# Chlorocebus sabaeus ELAC2 – ElaC ribonuclease Z 2 [A0A0D9R9L8]

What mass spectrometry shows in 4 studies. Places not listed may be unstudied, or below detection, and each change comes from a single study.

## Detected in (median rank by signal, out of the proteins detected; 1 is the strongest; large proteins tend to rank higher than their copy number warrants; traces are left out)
- COS-7 cells — #1400 of 7900 (1 study)
- Vero E6 cells — #1200 of 5100 (2 studies, 900 to 1600)
- Vero E6 cells (Chlorocebus sabaeus with Severe acute respiratory syndrome coronavirus 2) — #2100 of 4400 (3 studies, 1000 to 2300)